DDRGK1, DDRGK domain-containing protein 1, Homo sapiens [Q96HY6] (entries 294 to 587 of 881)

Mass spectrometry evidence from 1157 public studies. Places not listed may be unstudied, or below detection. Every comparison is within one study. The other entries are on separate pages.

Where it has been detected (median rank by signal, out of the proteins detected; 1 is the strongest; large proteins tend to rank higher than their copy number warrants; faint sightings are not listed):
* KG-1a cells; no. 2000 of 6000 (1 study)
* HepG2 cells; no. 2000 of 6000 (20 studies, middle half 1400 to 2300)
* 1BR3-hTERT cells; no. 2200 of 7400 (1 study)
* myoblasts; no. 1400 of 2700 (2 studies, 1300 to 1400)
* SKM-1 cells; no. 2000 of 6000 (1 study)
* SW480 cells; no. 2200 of 6900 (7 studies, 910 to 3500)
* endothelial colony forming cells; no. 2400 of 8300 (1 study)
* memory T cells; no. 2000 of 5500 (1 study)
* right ventricle myocardium; no. 1300 of 2600 (1 study)
* trophectoderm-like cells; no. 2400 of 8600 (1 study)
* HEL cells; no. 2000 of 5500 (1 study)
* Mono-Mac-6 cells; no. 2000 of 6000 (1 study)
* iPSC-derived macrophages; no. 1800 of 4500 (4 studies, 1400 to 2700)
* frontal lobe; no. 1400 of 2900 (1 study)
* Patu-T cells; no. 1400 of 2800 (1 study)
* colon submucosa/wall; no. 1500 of 3000 (1 study)
* myocardium; no. 2000 of 6000 (1 study)
* podocytes; no. 1400 of 2700 (2 studies, 1200 to 1500)
* substantia nigra; no. 1900 of 5000 (2 studies, 1800 to 1900)
* SNU-423 cells; no. 2200 of 6600 (1 study)
* ML-2 cells; no. 2000 of 5800 (1 study)
* double-positive cells; no. 2000 of 5800 (1 study)
* RPTEC/TERT1 cells; no. 1700 of 4000 (1 study)
* THP-1 cells; no. 1800 of 4600 (16 studies, middle half 1400 to 2200)
* hepatic progenitor cells; no. 1600 of 3400 (1 study)
* T24 cells; no. 2000 of 5700 (3 studies, 1900 to 3600)
* cytotrophoblast progenitor cells; no. 1400 of 2900 (1 study)
* THP-1 cells (Homo sapiens with Mycobacterium marinum); no. 1500 of 3100 (1 study)
* Calu-3 cells (Homo sapiens with Severe acute respiratory syndrome coronavirus 2); no. 2300 of 7400 (3 studies, 1900 to 3700)
* SK-MEL-147 cells; no. 2400 of 8000 (1 study)
* HFF-1 cells; no. 2000 of 5400 (3 studies, 1700 to 2200)
* Caco-2 cells; no. 1900 of 4900 (4 studies, 1400 to 2600)
* BLM cells; no. 2400 of 7700 (1 study)
* skeletal muscle fibers; no. 1300 of 2200 (1 study)
* MCF10A cells; no. 2200 of 6800 (6 studies, 1400 to 2900)
* lung microvascular endothelial cells; no. 1800 of 4600 (1 study)
* OPM-2 cells; no. 2400 of 8100 (1 study)
* epidermis of skin equivalent; no. 1600 of 3700 (1 study)
* HUVEC; no. 2200 of 6300 (6 studies, 640 to 3400)
* KM12 cells; no. 2200 of 6700 (1 study)
* nasal epithelium ALI culture (Homo sapiens with Severe acute respiratory syndrome coronavirus 2); no. 1800 of 4300 (1 study)
* nasal epithelium ALI culture; no. 1800 of 4300 (1 study)
* Huh1 cells; no. 2100 of 5900 (2 studies, 1800 to 2400)
* AML cells; no. 2100 of 5800 (4 studies, 1300 to 3200)
* Hep3B2.1-7 cells; no. 2200 of 6600 (1 study)
* glioma stem cells; no. 2300 of 7000 (3 studies, 1500 to 4300)
* diffuse intrinsic pontine glioma cells; no. 1600 of 3300 (1 study)
* SD-1 cells; no. 2100 of 5700 (1 study)
* liver endothelial cells; no. 2500 of 8400 (1 study)
* bronchial epithelial cells; no. 1700 of 3700 (3 studies, 980 to 1900)
* left ventricle myocardium; no. 1400 of 2700 (1 study)
* CHLA-266 cells; no. 1400 of 2700 (1 study)
* KMS-34 cells; no. 1900 of 4700 (1 study)
* Hs 578T cells; no. 2100 of 5800 (1 study)
* mitral valve; no. 1500 of 3000 (1 study)
* Panc-1 cells; no. 2200 of 6600 (5 studies, 2100 to 3700)
* MM.1S cells; no. 2100 of 5600 (8 studies, middle half 1500 to 3000)
* LP-1 cells; no. 2500 of 8100 (1 study)
* myotubes; no. 1400 of 2500 (3 studies, 860 to 1900)
* SK-HEP-1 cells; no. 1700 of 3600 (1 study)
* ABC-1 cells; no. 1600 of 3300 (1 study)
* intrahepatic cholangiocarcinoma cell lines; no. 1400 of 2700 (1 study)
* SW1463 cells; no. 2600 of 8600 (1 study)
* colorectal cancer organoids; no. 2200 of 6300 (2 studies, 1900 to 2600)
* HMC3 cells; no. 2500 of 8100 (2 studies, 1400 to 3600)
* lung; no. 1800 of 4000 (8 studies, middle half 1600 to 2100)
* HEL92.1.7 cells; no. 2100 of 5800 (1 study)
* K562 cells; no. 2300 of 6900 (15 studies, middle half 2100 to 3200)
* SCC13 cells; no. 1900 of 4400 (1 study)
* HEK293T cells; no. 2100 of 5600 (38 studies, middle half 1600 to 2400)
* dentate gyrus; no. 2000 of 4900 (1 study)
* HCT116 cells; no. 2100 of 5800 (27 studies, middle half 1900 to 2600)
* BT-474 cells; no. 2500 of 8000 (2 studies, 1700 to 3300)
* head and neck squamous cell carcinoma tumor; no. 2700 of 9200 (1 study)
* naive T cells; no. 2100 of 5400 (1 study)
* coronary artery endothelial cells; no. 1800 of 3900 (2 studies, 1600 to 1900)
* neural progenitor cells; no. 2400 of 7300 (3 studies, 2000 to 3300)
* JJN-3 cells; no. 2600 of 8400 (1 study)
* NCI-H2030 cells; no. 2100 of 5600 (2 studies, 1700 to 2500)
* MM6 cells; no. 2200 of 5900 (1 study)
* AGS cells; no. 2100 of 5300 (3 studies, 1800 to 2300)
* Kasumi-1 cells; no. 2200 of 5900 (1 study)
* HepaRG cells; no. 1400 of 2200 (3 studies, 1100 to 1400)
* QH cells; no. 1700 of 3500 (1 study)
* mural thrombus; no. 1200 of 1700 (1 study)
* VL-17A cells; no. 2300 of 6100 (1 study)
* BJ fibroblasts; no. 1400 of 2500 (1 study)
* aortic valve; no. 1800 of 3800 (1 study)
* lung adenocarcinoma cells; no. 2400 of 7100 (2 studies, 1800 to 3100)
* HMEC-1 cells; no. 1700 of 3300 (1 study)
* aortic endothelial cells; no. 2300 of 6100 (2 studies, 1800 to 2700)
* kidney cortex; no. 1600 of 3100 (3 studies, 360 to 2900)
* H441 cells; no. 2500 of 7600 (3 studies, 1700 to 3000)
* SupT1 cells; no. 1400 of 2300 (1 study)
* skeletal muscle; no. 1800 of 3700 (4 studies, 1200 to 2400)
* keratinocytes; no. 1900 of 4000 (5 studies, 1100 to 2600)
* OCI-AML3 cells; no. 1900 of 4300 (3 studies, 1800 to 2100)
* HAP1 cells; no. 2500 of 7100 (9 studies, middle half 2200 to 3900)
* brain; no. 2100 of 5100 (3 studies, 1400 to 3300)
* EA.hy926 cells; no. 2600 of 7900 (2 studies, 1600 to 3700)
* MOLT-4 cells; no. 2200 of 5600 (2 studies, 1800 to 2600)
* lymphoblastoid cells; no. 1800 of 3600 (2 studies, 1400 to 2200)
* MEL202 R625G-DEG cells; no. 2600 of 7900 (1 study)
* intracellular in epithelial cells (Pseudomonas aeruginosa with Homo sapiens); no. 1900 of 4200 (1 study)
* skin-derived mast cells; no. 1900 of 4100 (1 study)
* 2-cell embryo; no. 2300 of 6100 (1 study)
* meibomian gland carcinoma cells; no. 1800 of 3800 (1 study)
* brain microvascular endothelial cells; no. 2100 of 4900 (5 studies, 1400 to 2900)
* colon mucosa; no. 1800 of 3700 (4 studies, 1400 to 1900)
* DKFZ-BT66 cells; no. 2300 of 5700 (1 study)
* cardiac endothelial cells; no. 2700 of 8400 (1 study)
* HGEK-16 gingival keratinocytes (Homo sapiens with Aggregatibacter aphrophilus); no. 1700 of 3300 (1 study)
* neuroepithelial stem cells; no. 1700 of 3200 (1 study)
* umbilical vein endothelial cells; no. 2200 of 5600 (4 studies, 1600 to 2700)
* pluripotent stem cell-derived neurons; no. 1900 of 4100 (1 study)
* kidney endothelial cells; no. 2800 of 8500 (1 study)
* cortical organoids; no. 2100 of 4800 (3 studies, 2000 to 2700)
* A1847 cells; no. 2000 of 4400 (1 study)
* MUTZ-3 cells; no. 1900 of 4200 (1 study)
* perirhinal cortex; no. 2100 of 4900 (1 study)
* NB4 cells; no. 2100 of 4900 (2 studies, 2000 to 2300)
* 293T cells (Homo sapiens with Severe acute respiratory syndrome coronavirus 2); no. 2600 of 7600 (1 study)
* AC16 cells; no. 2400 of 6500 (2 studies, 1800 to 3000)
* colon; no. 2000 of 4400 (7 studies, 1000 to 3000)
* thyroid; no. 1300 of 1900 (1 study)
* gingival fibroblasts (Homo sapiens with Human alphaherpesvirus 1); no. 2200 of 5200 (1 study)
* HGEK-16 gingival keratinocytes (Homo sapiens with Aggregatibacter actinomycetemcomitans); no. 1800 of 3300 (1 study)
* carotid artery; no. 1400 of 2200 (1 study)
* UM-UC-3 cells; no. 2000 of 4100 (2 studies, 840 to 3100)
* coronary artery smooth muscle cells; no. 1800 of 3600 (2 studies, 1500 to 2100)
* metastatic tumor; no. 1400 of 2100 (1 study)
* BE(2)-C cells; no. 2600 of 7400 (1 study)
* urothelial cells (Homo sapiens with BK polyomavirus); no. 2700 of 7500 (1 study)
* induced pluripotent stem cells; no. 2700 of 7500 (14 studies, middle half 2200 to 3100)
* neutrophils; no. 1600 of 2900 (5 studies, 1500 to 2100)
* HGEK-16 gingival keratinocytes; no. 1700 of 3100 (1 study)
* hTERT RPE-1 cells; no. 2700 of 7800 (2 studies, 2400 to 3000)
* germinal vesicle oocytes; no. 2400 of 6000 (1 study)
* urothelial cells; no. 2700 of 7500 (1 study)
* KGN cells; no. 2000 of 4100 (3 studies, 1500 to 2200)
* pancreatic stroma; no. 2200 of 5300 (1 study)
* blood outgrowth endothelial cells; no. 2800 of 8300 (1 study)
* breast cell lines; no. 1500 of 2300 (1 study)
* thymus; no. 1700 of 3100 (1 study)
* induced neurons; no. 2800 of 8100 (2 studies, 1400 to 4100)
* pancreatic stellate cells; no. 2000 of 4200 (1 study)
* OMM2.5 cells; no. 1800 of 3400 (1 study)
* NUGC cells; no. 1500 of 2200 (1 study)
* brainstem; no. 2000 of 4000 (1 study)
* iPS cells; no. 2600 of 7100 (2 studies)
* pancreatic β-like cell spheroids; no. 1500 of 2400 (1 study)
* colorectal tumor; no. 2000 of 4000 (5 studies, 390 to 2100)
* nasal mucosa; no. 2000 of 4000 (1 study)
* 3D bone model; no. 1800 of 3300 (1 study)
* pancreatic cancer cells; no. 2500 of 6300 (3 studies, 1200 to 2600)
* RERF-LC-KJ cells; no. 1800 of 3300 (1 study)
* NCI-H1650 cells; no. 1800 of 3300 (1 study)
* synovial membrane; no. 2600 of 7000 (1 study)
* H226 cells; no. 1800 of 3100 (1 study)
* WM239A cells; no. 2700 of 7200 (1 study)
* heart; no. 2000 of 4200 (3 studies, 1100 to 2200)
* induced regulatory T cells; no. 1900 of 3500 (1 study)
* fibroblastic foci; no. 1600 of 2700 (1 study)
* MIA PaCa-2 cells; no. 2500 of 6100 (9 studies, middle half 2100 to 3200)
* 293T cells; no. 2300 of 5400 (2 studies, 2000 to 2700)
* olfactory neuroepithelial cells; no. 1700 of 2900 (1 study)
* HSC-6 cells; no. 1800 of 3200 (1 study)
* brain endothelial cells; no. 2900 of 8500 (1 study)
* neurons; no. 2400 of 5800 (1 study)
* iPSC-derived neuronal cells; no. 2800 of 7600 (1 study)
* SeAx cells; no. 1900 of 3500 (1 study)
* Huh-7 Lunet cells; no. 1700 of 2700 (1 study)
* renal proximal tubular epithelial cells; no. 2800 of 7500 (1 study)
* muscle-tendon tissue; no. 1800 of 3000 (1 study)
* Ramos cells; no. 2400 of 5500 (4 studies, 1600 to 3100)
* UMRC-2 cells; no. 1600 of 2400 (1 study)
* QBI-293 cells; no. 2700 of 7000 (1 study)
* bone marrow mesenchymal stem cells; no. 2000 of 4000 (3 studies, 850 to 3500)
* interventricular septum; no. 2400 of 5400 (1 study)
* lung endothelial cells; no. 3000 of 8500 (1 study)
* BT12 cells; no. 1600 of 2400 (1 study)
* mesenchymal stem cells; no. 2200 of 4800 (4 studies, 950 to 2800)
* CCRF-CEM cells; no. 2000 of 3600 (1 study)
* olfactory bulb; no. 1900 of 3300 (1 study)
* HFF cells infected with parasites (Toxoplasma gondii with Homo sapiens); no. 2100 of 4000 (1 study)
* IMR-90 cells; no. 2800 of 7500 (1 study)
* renal proximal tubular epithelial cells (Homo sapiens with BK polyomavirus); no. 2800 of 7500 (1 study)
* U2OS cells; no. 2600 of 6400 (15 studies, middle half 2100 to 3000)
* 1321N1 cells; no. 3400 of 11000 (1 study)
* Purkinje cells; no. 1900 of 3400 (1 study)
* NCI-H838 cells; no. 1800 of 3100 (1 study)
* U937 cells; no. 2300 of 4900 (5 studies, 2000 to 2800)
* HCT-15 cells; no. 2500 of 5900 (2 studies, 1700 to 3300)
* pancreatic cancer cell lines; no. 2000 of 3500 (1 study)
* HEK293 Flp-In cells; no. 3000 of 8400 (1 study)
* fibroblasts (Homo sapiens with human cytomegalovirus); no. 2700 of 6600 (1 study)
* stem cell-derived islets; no. 2300 of 4700 (1 study)
* MEG-01 cells; no. 2800 of 7300 (2 studies, 2700 to 2900)
* ReN-derived astrocytes; no. 1600 of 2300 (1 study)
* cardiac organoids; no. 2400 of 5200 (2 studies, 1700 to 3100)
* P12-ICHIKAWA cells; no. 1900 of 3300 (1 study)
* stem cell-derived cardiomyocyte aggregates; no. 2100 of 4000 (1 study)
* MelJuSo cells; no. 2700 of 6700 (1 study)
* premotor cortex; no. 2000 of 3700 (1 study)
* urothelial tumor cells; no. 2000 of 3700 (1 study)
* H4 neuroglioma cells; no. 2000 of 3500 (1 study)
* cancer-associated fibroblasts; no. 2700 of 6700 (2 studies, 1800 to 3700)
* placenta barrier model; no. 2800 of 7000 (1 study)
* DAOY cells; no. 2600 of 5900 (2 studies, 2400 to 2700)
* skin mast cells; no. 1800 of 2900 (1 study)
* adipose tissue mast cells; no. 1800 of 3000 (1 study)
* trophoblast stem cells; no. 2400 of 5200 (2 studies)
* A549 cells (Homo sapiens with Influenza A virus); no. 2800 of 7100 (4 studies, 2500 to 3500)
* high-grade glioma; no. 2300 of 4600 (1 study)
* soleus muscle; no. 2600 of 5800 (1 study)
* white matter; no. 2000 of 3600 (3 studies, 1500 to 4800)
* BT-20 cells; no. 2600 of 6000 (2 studies, 1700 to 3600)
* HT-1080 cells; no. 2400 of 5000 (5 studies, 1300 to 2600)
* IMR-32 cells; no. 1900 of 3200 (1 study)
* OECM-1 cells; no. 2800 of 6700 (1 study)
* blood neutrophils; no. 2200 of 4000 (6 studies, 1500 to 2500)
* MDA-MB-231 cells; no. 2400 of 4900 (23 studies, middle half 2100 to 2700)
* PC-3 cells; no. 2600 of 5800 (10 studies, middle half 1800 to 2900)
* RD cells (Homo sapiens with Enterovirus A71); no. 1800 of 2600 (1 study)
* entorhinal cortex; no. 2400 of 4800 (1 study)
* lentoid bodies; no. 3200 of 8700 (1 study)
* DKFZ-BT40 cells; no. 2600 of 5600 (1 study)
* A549 cells (Homo sapiens with Influenza B virus); no. 2500 of 5300 (1 study)
* SiHa cells (Homo sapiens with Human papillomavirus type 16); no. 2200 of 3900 (1 study)
* cortical plate; no. 1800 of 2600 (1 study)
* THP-1 cells (Homo sapiens with Semliki Forest virus); no. 2400 of 4900 (1 study)
* cancer cell lines; no. 2900 of 6900 (2 studies, 2200 to 3600)
* MDA-MB-468 cells; no. 2600 of 5400 (4 studies, 1700 to 3700)
* carotid atherosclerotic plaque; no. 2300 of 4400 (1 study)
* lymphoma cell lines; no. 3400 of 9100 (1 study)
* ECRF24 cells; no. 2000 of 3300 (1 study)
* dermal microvascular endothelial cells; no. 2900 of 6700 (2 studies, 2200 to 3600)
* BT-549 cells; no. 3000 of 7200 (2 studies, 1900 to 4000)
* BEAS-2B cells; no. 2500 of 5100 (2 studies, 1100 to 3900)
* LS180 cells; no. 3700 of 11000 (1 study)
* A549 cells; no. 2800 of 6300 (26 studies, middle half 2000 to 3500)
* tumor-associated macrophages; no. 2400 of 4700 (2 studies, 1600 to 3200)
* KBM-7 cells; no. 3100 of 7500 (1 study)
* Caco-2 cells (Homo sapiens with Severe acute respiratory syndrome coronavirus 2); no. 2500 of 5100 (4 studies, 2200 to 3300)
* peripheral blood leukocytes; no. 2300 of 4100 (1 study)
* AsPC-1 cells; no. 2600 of 5300 (2 studies, 2200 to 3000)
* GP2d cells; no. 2800 of 6200 (1 study)
* LOUCY cells; no. 2200 of 3600 (1 study)
* adipocytes; no. 2000 of 3000 (1 study)
* prostate tumor orthograft (Homo sapiens with Mus musculus); no. 1900 of 3000 (1 study)
* HaCaT cells (Homo sapiens with Human alphaherpesvirus 1); no. 2900 of 6600 (1 study)
* OE19 cells; no. 2000 of 3200 (1 study)
* bone marrow stromal stem cells; no. 2200 of 3700 (1 study)
* circulating osteoprogenitor cells; no. 1900 of 2900 (1 study)
* HFFF-TERT fibroblasts (Homo sapiens with Human betaherpesvirus 5); no. 3000 of 7000 (2 studies, 2600 to 3400)
* activated CD4+ T cells; no. 2100 of 3400 (1 study)
* SK-MEL-239 cells; no. 2400 of 4700 (1 study)
* HT-29 cells; no. 3100 of 7500 (5 studies, 1800 to 3400)
* midbrain organoids; no. 2400 of 4400 (2 studies, 1600 to 3200)
* Burkitt lymphoma tumor; no. 2500 of 4900 (1 study)
* WPMY-1 cells; no. 2000 of 3100 (1 study)
* endothelial cells; no. 2400 of 4300 (1 study)
* SH-SY5Y cells; no. 3200 of 8000 (10 studies, middle half 2800 to 5100)
* monocytes (Homo sapiens with Zika virus); no. 1900 of 2800 (1 study)
* OV81.2 cells; no. 3100 of 7200 (1 study)
* glioblastoma tumor; no. 2000 of 3100 (1 study)
* iPSC-derived microglia; no. 3000 of 6700 (2 studies, 2900 to 3000)
* left ventricle; no. 2600 of 5000 (5 studies, 1900 to 2900)
* HSB-2 cells; no. 2100 of 3300 (1 study)
* MKL-1 cells (Homo sapiens with Merkel cell polyomavirus); no. 2300 of 3900 (1 study)
* blood platelets; no. 2200 of 3700 (2 studies, 1900 to 2600)
* fibroblasts; no. 2800 of 5700 (6 studies, 1400 to 4500)
* iPSC-derived podocytes; no. 2100 of 3400 (1 study)
* spleen; no. 2100 of 3200 (1 study)
* A549 cells (Homo sapiens with Severe acute respiratory syndrome coronavirus 2); no. 2400 of 4100 (4 studies, 1600 to 3400)
* SET-2 cells; no. 2900 of 5900 (1 study)
* colon cancer cells; no. 2900 of 6100 (1 study)
* embryoid bodies; no. 3200 of 7200 (1 study)
* A375 cells; no. 2900 of 5900 (10 studies, middle half 2300 to 3600)
* foreskin fibroblasts; no. 2100 of 3000 (3 studies, 1200 to 2400)
* blastocyst; no. 2800 of 5800 (1 study)
* urothelial tumoroids; no. 2300 of 3800 (1 study)
* skin; no. 2600 of 4700 (5 studies, 1300 to 3300)
* DU145 cells; no. 3000 of 6200 (2 studies, 2500 to 3500)
* HL-60 cells; no. 2900 of 5800 (2 studies, 1800 to 3900)
* ovarian carcinoma; no. 2500 of 4400 (1 study)
* iPSC-derived astrocytes (Homo sapiens with JC polyomavirus); no. 3300 of 7600 (1 study)
* NT2-D1 cells; no. 2600 of 4800 (1 study)
* LS174T cells; no. 3000 of 6000 (1 study)
* MOLT-16 cells; no. 2200 of 3400 (1 study)
* cervical squamous cell carcinoma cells; no. 3100 of 6300 (1 study)
* EGI-1 cells; no. 2900 of 5800 (1 study)
* ChiPS4 cells; no. 2400 of 3900 (1 study)
* kidney tubular epithelial cells; no. 3700 of 9200 (1 study)